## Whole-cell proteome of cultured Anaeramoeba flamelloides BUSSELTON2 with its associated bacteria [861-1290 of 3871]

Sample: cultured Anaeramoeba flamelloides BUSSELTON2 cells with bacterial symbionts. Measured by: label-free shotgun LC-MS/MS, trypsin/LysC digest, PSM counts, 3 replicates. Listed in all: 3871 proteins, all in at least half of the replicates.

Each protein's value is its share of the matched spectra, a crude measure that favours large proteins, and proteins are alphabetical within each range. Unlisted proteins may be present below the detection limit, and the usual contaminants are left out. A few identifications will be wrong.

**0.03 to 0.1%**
C2 domain-containing protein (M0812_00040); small monomeric GTPase (M0812_00213); Leucine-rich repeat and death domain-containing protein 1 (M0812_00897); mannose-1-phosphate guanylyltransferase (M0812_00966); Ribosomal protein L21 (M0812_02151); Proteasome subunit alpha type (M0812_02699); Ras-like protein (M0812_02752); Proteasome subunit beta (M0812_03921); rRNA 2'-O-methyltransferase fibrillarin (M0812_03928); C-1-tetrahydrofolate synthase (M0812_04025); Cop9 signalosome complex subunit (M0812_04099); Phosphoribulokinase family protein-related protein (M0812_04639); 60S ribosomal protein L9-RELATED (M0812_04734); Serine-threonine kinase receptor-associated protein (M0812_05051).
Band 7 domain-containing protein (M0812_05272); small monomeric GTPase (M0812_05805); Proteasome subunit alpha type (M0812_05807); Atp-dependent RNA helicase ddx6-related (M0812_05813); Oxysterol-binding protein-related protein (M0812_05945); isoleucine--tRNA ligase (M0812_06123); 40S ribosomal protein S19 (M0812_06248); Proteasome subunit alpha type (M0812_06307); BTB domain-containing protein (M0812_06383); Calcium-transporting ATPase (M0812_06662); Rho GDP-dissociation inhibitor (M0812_06886); Nad p h oxidoreductase-related (M0812_08061); 60S ribosomal protein L27A-3 (M0812_08400); protein disulfide-isomerase (M0812_08460).
Phosphatidylinositide phosphatase sac1 (M0812_09150); Sec31-related protein (M0812_10252); Sec31-related protein (M0812_10630); Exportin-2 (M0812_11417); Uncharacterized protein (M0812_11698); 60S ribosomal protein L9-RELATED (M0812_11812); Nucleic acid binding protein (M0812_11849); Cop9 signalosome complex subunit (M0812_12642); Rho GDP-dissociation inhibitor (M0812_12946); Nad(P)h nitroreductase ydgi-related (M0812_13011); Structural maintenance of chromosomes protein (M0812_13060); Histidine ammonia-lyase (M0812_13741); COP9 signalosome complex subunit 6 (M0812_14031); Nad p h oxidoreductase-related (M0812_14551).
Coactosin (M0812_14876); Succinate/fumarate transporter-related (M0812_14946); Phosphoribulokinase family protein-related protein (M0812_14973); C2 domain-containing protein (M0812_15881); 40S ribosomal protein S7 (M0812_15997); Cop9 signalosome complex subunit (M0812_16287); 40S ribosomal protein S6 (M0812_16393); 26s proteasome non-atpase regulatory subunit (M0812_16767); Uncharacterized protein (M0812_17090); Dihydrolipoyl dehydrogenase (M0812_17286); Alcohol dehydrogenase yqhd (M0812_17706); 60S ribosomal protein L35A (M0812_18158); Dystroglycan-related (M0812_18327); 40S ribosomal protein S17 (M0812_18349).
Copine (M0812_18423); Metal-dependent phosphohydrolase (M0812_18451); Exportin-2 (M0812_18720); T-complex protein 1 subunit zeta (M0812_19276); Saccharopine dehydrogenase (M0812_20087); Dipeptidyl-peptidase 4-related (M0812_20175); Saccharopine dehydrogenase-like oxidoreductase (M0812_20310); ADP-ribosylglycohydrolase (M0812_20473); Phosphomannomutase 45a (M0812_20773); Ras-related protein rabd2a-like (M0812_21184); Histidine ammonia-lyase (M0812_21304); Glycylpeptide N-tetradecanoyltransferase (M0812_21730); C2 domain-containing protein (M0812_22336); Btk-binding protein-related (M0812_22361).
Profilin (M0812_23040); Copine-3 (M0812_23133); rRNA 2'-O-methyltransferase fibrillarin (M0812_23881); Staphylococcal nuclease domain-containing protein (M0812_24422); Uncharacterized protein (M0812_24450); Niemann pick type c2 protein npc2-related (M0812_24746); Proteasome subunit alpha type (M0812_24853); Ubiquitin-like-conjugating enzyme atg3 (M0812_25918); 40S ribosomal protein S7 (M0812_26100); Carbamate kinase (M0812_27399); Lon protease homolog (M0812_27433); Ribosomal protein L21 (M0812_27731); phenylalanine--tRNA ligase (M0812_29131); Alpha-1,4 glucan phosphorylase (M0812_29266).
Proteasome subunit alpha type (M0812_29282); Transmembrane emp24 domain-containing protein (M0812_30074); MAG: 4Fe-4S dicluster domain-containing protein (WDP85683.1) from Desulfobacter sp.; MAG: HU family DNA-binding protein (WDP85934.1) from Desulfobacter sp.; MAG: adenylosuccinate synthase (WDP85962.1) from Desulfobacter sp.; MAG: TusE/DsrC/DsvC family sulfur relay protein (WDP86026.1) from Desulfobacter sp.; MAG: 50S ribosomal protein L5 (WDP87179.1) from Desulfobacter sp.; MAG: acetyl-CoA C-acetyltransferase (WDP87507.1) from Desulfobacter sp.; MAG: 50S ribosomal protein L2 (WDP88162.1) from Desulfobacter sp.; MAG: 50S ribosomal protein L3 (WDP88163.1) from Desulfobacter sp..

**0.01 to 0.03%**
Delta adaptin-related (M0812_00154); 40S ribosomal protein S27 (M0812_00200); Dd-gdca protein (M0812_00211); Protein boule (M0812_00226); Alpha-centractin (M0812_00259); Glycerol-3-phosphate dehydrogenase [NAD(+)] (M0812_00277); Tetratricopeptide repeat protein (M0812_00477); 40s ribosomal protein s14 (M0812_00729); Actin-related protein 2/3 complex subunit 3 (M0812_00891); Protein C10 (M0812_00958); Proteasome subunit alpha type (M0812_01070); Eukaryotic translation initiation factor (M0812_01097); 40S ribosomal protein S7 (M0812_01235).
cysteine--tRNA ligase (M0812_01366); Claret isoform a (M0812_01712); 26s proteasome non-atpase regulatory subunit (M0812_01900); 26s proteasome non-atpase regulatory subunit (M0812_01984); Coronin (M0812_01988); 60S ribosomal protein L6 (M0812_02021); H(+)-exporting diphosphatase (M0812_02269); Outer membrane protein beta-barrel domain-containing protein (M0812_02429); 60S ribosomal protein L14 (M0812_02453); Spry domain containing socs box protein (M0812_02464); Group xv phospholipase a2 (M0812_02492); 40S ribosomal protein S15 (M0812_02600); Ras-like protein (M0812_02606).
SH3 domain-containing protein (M0812_02823); 60S ribosomal protein L13 (M0812_02836); 60S ribosomal protein L14 (M0812_02894); Eukaryotic translation initiation factor 3 subunit b (M0812_02978); Eukaryotic translation initiation factor 5B (M0812_03020); Transaldolase (M0812_03061); Coactosin (M0812_03332); Tricarboxylate transport protein (M0812_03347); Stress response protein nst1 (M0812_03630); 26s proteasome non-atpase regulatory subunit (M0812_03640); Actin binding protein (M0812_03874); C2 domain-containing protein (M0812_03894); Iron-sulfur protein nubpl (M0812_03945).
Vacuolar protein sorting-associated protein 29 (M0812_04155); Twinfilin (M0812_04206); Trans-aconitate 2-methyltransferase (M0812_04237); Retinol dehydrogenase (M0812_04405); Uncharacterized protein (M0812_04666); 60S ribosomal protein L9-RELATED (M0812_04788); BTB domain-containing protein (M0812_04905); Btk-binding protein-related (M0812_04926); Superoxide dismutase (M0812_05124); Regulator of chromosome condensation (M0812_05125); 40S ribosomal protein S8 (M0812_05350); 40S ribosomal protein S15 (M0812_05381); Actin-17-related (M0812_05404).
60S ribosomal protein L35A (M0812_05508); Nad p h oxidoreductase-related (M0812_05559); Ribosomal protein L15 (M0812_05676); N-ethylmaleimide reductase (M0812_05748); Centrosomal protein of 76 kDa (M0812_05874); Triosephosphate isomerase (M0812_05875); Ubiquitin carboxyl-terminal hydrolase (M0812_05926); Beta-ureidopropionase (M0812_05946); non-specific serine/threonine protein kinase (M0812_06096); Adp-dependent glucokinase (M0812_06101); Adenylosuccinate synthetase (M0812_06303); Amine oxidase domain-containing protein (M0812_06316); Hsc70cb isoform g-related (M0812_06360).
Peptidase t (M0812_06409); Peptidase t (M0812_06434); Phosphatidylinositol transfer protein (M0812_06717); 40S ribosomal protein S8 (M0812_07064); MRH domain-containing protein (M0812_07149); Small ribosomal subunit protein uS10 (M0812_07314); Serine protease (M0812_08041); Protein transporter sec61 subunit alpha (M0812_08139); C2 domain-containing protein (M0812_08205); NAC-A/B domain-containing protein (M0812_08289); AP complex subunit beta (M0812_08509); 26s proteasome non-atpase regulatory subunit 14 (M0812_08515); Coactosin (M0812_08526).
Long-chain-fatty-acid--coa ligase (M0812_08656); Thioredoxin domain-containing protein (M0812_08659); NADH dehydrogenase ubiquinone flavoprotein (M0812_08868); NADP-dependent oxidoreductase domain-containing protein (M0812_08885); 60S ribosomal protein L6 (M0812_09060); 26s proteasome non-atpase regulatory subunit (M0812_09115); Actin-related protein 2/3 complex subunit 3 (M0812_09143); 26s proteasome non-atpase regulatory subunit (M0812_09198); Coronin (M0812_09208); Ferredoxin-2 (M0812_09486); Btk-binding protein-related (M0812_09489); RNA-binding protein (M0812_09528); Ubiquitin-conjugating enzyme e2 36-like isoform x1 (M0812_09609).
Hydroxylamine reductase (M0812_09649); Glucose-6-phosphate isomerase (M0812_09750); Proteasome subunit beta (M0812_09952); Rab gtpase (M0812_10071); 40S ribosomal protein S7 (M0812_10156); tyrosine--tRNA ligase (M0812_10201); Ras-like protein (M0812_10247); Copine-3 (M0812_10299); Alpha-soluble nsf attachment protein (M0812_10326); Ribosomal protein L35A (M0812_10346); 60S ribosomal protein L9-RELATED (M0812_10452); Copine-3 (M0812_10587); Jnk1/mapk8-associated membrane protein (M0812_10631).
40S ribosomal protein S7 (M0812_10715); Vacuolar proton pump subunit B (M0812_10773); Rab gtpase (M0812_10797); Glucose-6-phosphate isomerase (M0812_11119); Erlin (Er lipid raft associated protein) (M0812_11350); 40S ribosomal protein S9-2-LIKE (M0812_11371); Ciliary rootlet coiled-coil rootletin family member 2-related (M0812_11419); Choline transporter-like protein (M0812_11421); Stomatin-like protein 2 (M0812_11586); 60S ribosomal protein L17 (M0812_11779); Nucleoside diphosphate kinase (M0812_11944); DNAj-like-2 isoform a-related (M0812_12009); Dolichol-phosphate mannosyltransferase subunit 1 (M0812_12092).
Nascent polypeptide-associated complex subunit beta (M0812_12099); Dystroglycan-related (M0812_12236); Ricin B lectin domain-containing protein (M0812_12299); Sh3 domain-binding glutamic acid-rich-like protein (M0812_12482); Phosphomannomutase (M0812_12486); Nedd8-conjugating enzyme ubc12-like-related (M0812_12517); 40S ribosomal protein S12 (M0812_12576); Glyoxalase elbb (M0812_12667); Atp/gtp-binding protein-related (M0812_12721); Saccharolysin (M0812_12765); Twinfilin (M0812_12880); Dolichol-phosphate mannosyltransferase subunit 1 (M0812_12952); Nucleic acid binding protein (M0812_13144).
60S ribosomal protein L9-RELATED (M0812_13188); 4-alpha-glucanotransferase (M0812_13282); Uncharacterized protein (M0812_13334); Rap gtpase-activating protein (M0812_13374); Uncharacterized protein (M0812_13379); Nuclear pore membrane glycoprotein (M0812_13491); Bactericidal permeability-increasing bpi protein-related (M0812_13568); Bactericidal permeability-increasing bpi protein-related (M0812_13582); Eukaryotic translation initiation factor 3 subunit b (M0812_13584); Rho GDP-dissociation inhibitor (M0812_13647); Phosphatase 2c (M0812_13680); Lysosomal enzyme receptor protein isoform e (M0812_13779); Autophagy-related protein 27 (M0812_13860).
Farnesyl-pyrophosphate synthetase (M0812_13949); rRNA 2'-O-methyltransferase fibrillarin (M0812_13973); Uncharacterized protein (M0812_14223); NADH dehydrogenase ubiquinone flavoprotein 2 (M0812_14348); Obg-like ATPase homolog (M0812_14453); Ferredoxin (M0812_14875); Trafficking protein particle complex subunit (M0812_14889); Iron-sulfur protein nubpl (M0812_14924); Sorting and assembly machinery component 50 (M0812_15035); PROTEIN INVOLVED IN RIMO-MEDIATED BETA-METHYLTHIOLATION OF ribosomal protein S12 YCAO (M0812_15085); 26s proteasome non-atpase regulatory subunit (M0812_15115); Thioredoxin (M0812_15212); Peflin (M0812_15257).
60S ribosomal protein L26 FAMILY MEMBER (M0812_15283); Nucleic acid binding protein (M0812_15292); Protein disulfide-isomerase a6 (M0812_15319); ADF-H domain-containing protein (M0812_15329); Ras-related protein Rab (M0812_15388); Arp2/3 complex 20 kd subunit (M0812_15448); Spry domain containing socs box protein (M0812_15464); Stomatin-like protein (M0812_15527); Methylmalonyl-CoA epimerase, mitochondrial (M0812_15585); Protein kinase domain-containing protein (M0812_15705); Serine/threonine-protein phosphatase 2A 55 kDa regulatory subunit B (M0812_16126); Uncharacterized protein (M0812_16172); E3 sumo-protein ligase ranbp2-related (M0812_16205).
Serine/threonine-protein kinase fhke-related (M0812_16242); Alpha-soluble nsf attachment protein (M0812_16429); Myelin p0 related (M0812_16482); Spectrin beta chain (M0812_16749); DUF302 domain-containing protein (M0812_16786); Guanine nucleotide-binding protein beta g protein beta (M0812_16997); protein disulfide-isomerase (M0812_17134); Dystroglycan isoform d (M0812_17348); Lissencephaly-1 homolog (M0812_17357); Calcineurin b (M0812_17409); Phosphatidylinositide phosphatase sac1 (M0812_17512); Ubiquitin carboxyl-terminal hydrolase faf-x-related (M0812_17643); Cop9 signalosome complex subunit (M0812_17885).
Spectrin beta chain (M0812_17910); DUF302 domain-containing protein (M0812_17929); Guanine nucleotide-binding protein beta g protein beta (M0812_18153); Ribokinase (M0812_18283); Eukaryotic translation initiation factor 3 subunit c-related (M0812_18691); phenylalanine--tRNA ligase (M0812_18706); Cop1-interactive protein (M0812_18723); von willebrand factor a domain-containing protein 5a (M0812_18783); Uncharacterized protein (M0812_18837); Stomatin-like protein 2 (M0812_18898); Methylmalonyl-CoA epimerase, mitochondrial (M0812_18986); Piwi-like protein (M0812_19018); Ubiquitin-like-conjugating enzyme atg3 (M0812_19163).
Pyrophosphate--fructose 6-phosphate 1-phosphotransferase (M0812_19293); peptidylprolyl isomerase (M0812_19318); Bridging integrator (M0812_19480); Kinase (M0812_19491); AP complex subunit beta (M0812_19625); Uncharacterized protein (M0812_19627); AP complex subunit beta (M0812_19730); Cop9 signalosome complex subunit (M0812_19792); Citrate lyase alpha chain (M0812_19835); 40S ribosomal protein S19 (M0812_19935); Eif-2-alpha kinase activator gcn1 (M0812_19957); 40S ribosomal protein S10 (M0812_20088); 60S ribosomal protein L14 (M0812_20165).
Citrate lyase alpha chain (M0812_20212); Peflin (M0812_20220); Cellulose synthase operon protein c (M0812_20258); Centrosomal protein of 76 kDa (M0812_20285); Adenylate kinase (M0812_20355); von willebrand factor a domain-containing protein 5a (M0812_20446); Adenylosuccinate synthetase (M0812_20749); Btk-binding protein-related (M0812_20969); Proteasome subunit beta (M0812_21497); Peflin (M0812_21588); Protein disulfide-isomerase c17h9.14c-related (M0812_21654); ADF-H domain-containing protein (M0812_21671); Ras-related protein Rab (M0812_21719).
Stomatin-like protein (M0812_21853); Defective in cullin neddylation protein (M0812_21958); Cop9 signalosome complex subunit (M0812_22348); Ribophorin II (M0812_22352); Proteasome subunit alpha type-2 (M0812_22630); Actin (M0812_22808); Coactosin (M0812_22925); Rho GTPase (M0812_23008); 40S ribosomal protein S16 (M0812_23017); Dolichyl-diphosphooligosaccharide--protein glycosyltransferase 48 kDa subunit (M0812_23020); 20 kDa chaperonin, chloroplastic (M0812_23136); 40S ribosomal protein S19 (M0812_23232); deoxyribose-phosphate aldolase (M0812_23306).
Substrate carrier family protein ucpb (M0812_23322); Proteasome subunit alpha type (M0812_23429); Acyloxyacyl hydrolase (M0812_23490); Heat shock protein (M0812_23589); Aminoacyl tRNA synthase complex-interacting multifunctional protein (M0812_23912); Calcineurin b (M0812_23977); N-acetyl-D-glucosamine kinase (M0812_24065); 60S ribosomal protein L6 (M0812_24094); Nucleoside diphosphate kinase (M0812_24721); Triosephosphate isomerase (M0812_24966); Centrosomal protein of 76 kDa (M0812_24967); Lysine (K)-specific demethylase 2aa (M0812_25137); Thioredoxin domain-containing protein (M0812_25418).
60S ribosomal protein L35A (M0812_25450); Guanine nucleotide-binding protein beta g protein beta (M0812_25457); NADH dehydrogenase ubiquinone flavoprotein 2 (M0812_25602); Dj-1/thij/pfpi family protein (M0812_25686); Ubiquitin carboxyl-terminal hydrolase (M0812_25741); Pyrophosphate--fructose 6-phosphate 1-phosphotransferase (M0812_25776); Pectate lyase (Eurofung) (M0812_26036); Hydroxylamine reductase (M0812_26058); E3 sumo-protein ligase ranbp2-related (M0812_26117); phenylalanine--tRNA ligase (M0812_26320); 40S ribosomal protein S19 (M0812_26526); Eif-2-alpha kinase activator gcn1 (M0812_26555); Saccharopine dehydrogenase-like oxidoreductase (M0812_26643).
Tetratricopeptide repeat protein (M0812_26696); Dipeptidyl-peptidase 4-related (M0812_26768); Dynactin subunit 6 (M0812_27047); Saposin-related (M0812_27117); Dead-box atp-dependent RNA helicase (M0812_27163); small monomeric GTPase (M0812_27192); Aaa-type atpase family protein-related (M0812_27410); 60S ribosomal protein L26 FAMILY MEMBER (M0812_27612); Sh3 domain-binding glutamic acid-rich protein (M0812_27757); Replication protein A subunit (M0812_27794); Polyadenylate-binding protein (M0812_28151); Delta adaptin-related (M0812_28274); Ribosomal protein L35A (M0812_28277).
40S ribosomal protein S19 (M0812_28317); NADPH:adrenodoxin oxidoreductase, mitochondrial (M0812_28348); C-1-tetrahydrofolate synthase cytoplasmic (M0812_28805); von willebrand factor a domain-containing protein 5a (M0812_28869); Proteasome subunit beta type-3 (M0812_29257); Cop9 signalosome complex subunit (M0812_29347); Phosphatase 2c (M0812_29491); Ras gtpase-activating protein (M0812_29608); protein disulfide-isomerase (M0812_29796); 26s proteasome non-atpase regulatory subunit (M0812_29855); Sec23/Sec24 trunk domain-containing protein (M0812_29953); Ras gtpase-related (M0812_30268); MAG: succinate--CoA ligase subunit alpha (WDP83843.1) from Desulfobacter sp..
MAG: ATP-dependent metallopeptidase FtsH/Yme1/Tma family protein (WDP83936.1) from Desulfobacter sp.; MAG: translational GTPase TypA (WDP84538.1) from Desulfobacter sp.; MAG: quinone-interacting membrane-bound oxidoreductase complex subunit QmoC (WDP84580.1) from Desulfobacter sp.; MAG: type I glutamate--ammonia ligase (WDP84954.1) from Desulfobacter sp.; MAG: indolepyruvate ferredoxin oxidoreductase subunit alpha (WDP85121.1) from Desulfobacter sp.; MAG: NADPH-dependent glutamate synthase (WDP85149.1) from Desulfobacter sp.; MAG: sulfide/dihydroorotate dehydrogenase-like FAD/NAD-binding protein (WDP85150.1) from Desulfobacter sp.; MAG: phosphoenolpyruvate carboxykinase (GTP) (WDP85152.1) from Desulfobacter sp.; MAG: hypothetical protein HUN05_09485 (WDP85334.1) from Desulfobacter sp.; MAG: FAD-dependent oxidoreductase (WDP85374.1) from Desulfobacter sp.; MAG: hypothetical protein HUN05_09790 (WDP85385.1) from Desulfobacter sp.; MAG: IMP cyclohydrolase (WDP85386.1) from Desulfobacter sp.; MAG: dihydropteroate synthase (WDP85457.1) from Desulfobacter sp..
MAG: 50S ribosomal protein L25 (WDP85468.1) from Desulfobacter sp.; MAG: phosphopyruvate hydratase (WDP85627.1) from Desulfobacter sp.; MAG: desulfoferrodoxin (WDP85836.1) from Desulfobacter sp.; MAG: 30S ribosomal protein S9 (WDP85930.1) from Desulfobacter sp.; MAG: pyruvate, phosphate dikinase (WDP86011.1) from Desulfobacter sp.; MAG: FAD-dependent oxidoreductase (WDP86031.1) from Desulfobacter sp.; MAG: methylenetetrahydrofolate reductase (WDP86073.1) from Desulfobacter sp.; MAG: 4Fe-4S dicluster domain-containing protein (WDP86170.1) from Desulfobacter sp.; MAG: IMP dehydrogenase (WDP86195.1) from Desulfobacter sp.; MAG: isoleucine--tRNA ligase (WDP86214.1) from Desulfobacter sp.; MAG: OmpH family outer membrane protein (WDP86358.1) from Desulfobacter sp.; MAG: outer membrane protein assembly factor BamA (WDP86359.1) from Desulfobacter sp.; MAG: NAD-dependent malic enzyme (WDP86489.1) from Desulfobacter sp..
MAG: fructose-6-phosphate aldolase (WDP86578.1) from Desulfobacter sp.; MAG: type I glyceraldehyde-3-phosphate dehydrogenase (WDP86623.1) from Desulfobacter sp.; MAG: 12,18-didecarboxysiroheme deacetylase (WDP86627.1) from Desulfobacter sp.; MAG: hydrogenase small subunit (WDP86718.1) from Desulfobacter sp.; MAG: (Fe-S)-binding protein (WDP86719.1) from Desulfobacter sp.; MAG: F0F1 ATP synthase subunit delta (WDP86733.1) from Desulfobacter sp.; MAG: ATP synthase F0 subunit B (WDP86734.1) from Desulfobacter sp.; MAG: ATP synthase F0 subunit B (WDP86735.1) from Desulfobacter sp.; MAG: transcription termination factor Rho (WDP86871.1) from Desulfobacter sp.; MAG: Mrp/NBP35 family ATP-binding protein (WDP86920.1) from Desulfobacter sp.; MAG: phenylacetate--CoA ligase (WDP86932.1) from Desulfobacter sp.; MAG: amino acid-binding protein (WDP86933.1) from Desulfobacter sp.; MAG: basic amino acid ABC transporter substrate-binding protein (WDP87095.1) from Desulfobacter sp..
MAG: 30S ribosomal protein S4 (WDP87167.1) from Desulfobacter sp.; MAG: 3-methyl-2-oxobutanoate dehydrogenase subunit VorB (WDP87474.1) from Desulfobacter sp.; MAG: 2-oxoglutarate oxidoreductase (WDP87475.1) from Desulfobacter sp.; MAG: 2-oxoacid:acceptor oxidoreductase family protein (WDP87476.1) from Desulfobacter sp.; MAG: methylmalonyl-CoA mutase family protein (WDP87508.1) from Desulfobacter sp.; MAG: CoB--CoM heterodisulfide reductase iron-sulfur subunit B family protein (WDP87519.1) from Desulfobacter sp.; MAG: acyl-CoA dehydrogenase (WDP87612.1) from Desulfobacter sp.; MAG: cysteine desulfurase NifS (WDP87636.1) from Desulfobacter sp.; MAG: ABC transporter substrate-binding protein (WDP87702.1) from Desulfobacter sp.; MAG: NADH:flavin oxidoreductase (WDP87738.1) from Desulfobacter sp.; MAG: tungstate ABC transporter substrate-binding protein WtpA (WDP88019.1) from Desulfobacter sp..